Cd99 (CD99 antigen) in Mus musculus

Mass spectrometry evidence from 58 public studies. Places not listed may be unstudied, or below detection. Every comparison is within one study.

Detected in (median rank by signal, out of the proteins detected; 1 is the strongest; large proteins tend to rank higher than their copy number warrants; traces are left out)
aorta: no. 160 of 4200 (2 studies, 100 to 210)
epididymal white adipose tissue: no. 220 of 6700 (2 studies, 210 to 230)
gonadal white adipocytes: no. 440 of 7600 (1 study)
mast cells: no. 690 of 6600 (1 study)
ovary: no. 1000 of 7900 (1 study)
gastrocnemius muscle: no. 980 of 3800 (2 studies, 720 to 1200)
glomerulus: no. 1400 of 7400 (2 studies, 580 to 2200)
hematopoietic progenitor cells: no. 1500 of 6600 (1 study)
cardiac endothelial cells: no. 860 of 2100 (1 study)
splenic red pulp macrophages: no. 1700 of 6400 (1 study)
muscle stem cells: no. 1700 of 5900 (2 studies, 1500 to 1900)
spleen: no. 2100 of 8300 (3 studies, 690 to 4100)
pancreatic cancer cells: no. 2400 of 7100 (1 study)
pancreatic islets: no. 2600 of 7200 (2 studies, 1800 to 3400)
heart: no. 2600 of 5200 (4 studies, 1000 to 3300)
NIH-3T3 cells: no. 3000 of 6800 (1 study)
embryonic cerebral cortex: no. 2600 of 5300 (1 study)
lung: no. 3000 of 6300 (8 studies, middle half 2500 to 3400)
AML cells: no. 2800 of 5600 (1 study)
peritoneal macrophages: no. 3200 of 6800 (1 study)
lung tumor: no. 2900 of 5500 (1 study)
immortalized bone marrow-derived macrophages: no. 2900 of 5100 (1 study)
CD8+ T cells: no. 3400 of 6700 (3 studies, 2800 to 3800)
Hoxb8-derived macrophages: no. 2700 of 4300 (1 study)
intestine: no. 3800 of 8000 (1 study)
proximal colon: no. 3400 of 5900 (1 study)
colon: no. 4300 of 8800 (1 study)
distal colon: no. 3600 of 6000 (1 study)
preosteoclasts: no. 3600 of 5600 (1 study)
ileum: no. 3800 of 6100 (1 study)
sciatic nerve: no. 4400 of 7100 (2 studies, 4100 to 4700)
visceral adipose tissue: no. 6000 of 8700 (1 study)

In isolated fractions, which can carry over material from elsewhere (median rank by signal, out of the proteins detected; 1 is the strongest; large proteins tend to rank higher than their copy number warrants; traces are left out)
gonadal white adipocytes, culture medium: no. 200 of 6900 (1 study)
sciatic nerve, myelin: no. 78 of 1000 (1 study)
8661 pancreatic cancer cells, culture medium: no. 190 of 2600 (1 study)
iKras PDAC cells, OOPS organic phase: no. 240 of 2600 (1 study)
9091 pancreatic cancer cells, culture medium: no. 340 of 2700 (1 study)
GT1-7 cells, mitochondria: no. 410 of 3400 (1 study)
GT1-7 cells, light organelle pellet: no. 810 of 3500 (1 study)

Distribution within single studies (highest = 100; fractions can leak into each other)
fractions of neural stem cells: nucleus 100, whole 59, cytosol 43

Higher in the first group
trametinib plus nintedanib (3 days) vs untreated, in secreted proteins in concentrated culture supernatant of mouse 9091 pancreatic cancer cells: 1.7× (n=3)
trametinib plus nintedanib (7 days) vs untreated, in secreted proteins in concentrated culture supernatant of mouse 9091 pancreatic cancer cells: 3.3× (n=3)
activated vs naive, in primary B cells from mouse lymph nodes: quantified only in Activated control (n=3)
oxaliplatin (50 uM, 48 h) vs vehicle, in cultured dorsal root ganglion explants of adult wild-type mice: 1.8× (n=4)
high-fat diet-induced obesity vs chow-fed control, in inguinal white adipose tissue of adult male C57BL/6J mice: 1.9× (n=5)
advanced NASH (fibrotic) vs normal, in liver of mice: 1.7× (n=8)
low arginine vs normal arginine medium, both with GCN2iB, in mouse MBEC4 brain microvascular endothelial cells: 1.6× (n=3)

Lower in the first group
CD3/CD28 activation for 48 h vs non-stimulated, empty vector, in primary CD4+ T cells from mice transduced with an empty vector: quantified only in Control unstimulated (n=4)
medium from Atg7 knockout adipocytes vs medium from wild type adipocytes, both on high-fat diet, in medium conditioned for 24 h by gonadal white adipose tissue adipocytes from high-fat-diet-fed mice: 2× (n=4)
Borcs7 knockout vs vector control, in Hoxb8-derived mouse macrophages: 1.7× (n=8)
IL-4 vs untreated, in cultured primary mouse mast cells: 1.8× (n=4)
IL-4 and IL-33 vs untreated, in cultured primary mouse mast cells: 1.6× (n=4)
IgE, IL-4 and IL-33 vs untreated, in cultured primary mouse mast cells: 2.1× (n=4)
beta-cell Vps41 knockout vs floxed control, in pancreatic islets of female mice: 2.4× (n=3)
24 h 2D culture of primary hepatocytes vs whole liver, in primary hepatocytes isolated from liver of adult male C57BL/6NTac mice and 2D-cultured vs liver of adult male C57BL/6NTac mice: quantified only in Liver (n=8)

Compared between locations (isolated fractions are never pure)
brain capillary fraction vs whole brain lysate, in Mus musculus: 3.1× higher (n=4)
villi vs crypts, both pair-fed, in Mus musculus: 2.3× lower (n=7)
nucleus vs cytosol, in mouse neural stem cells: 2.3× higher (n=4)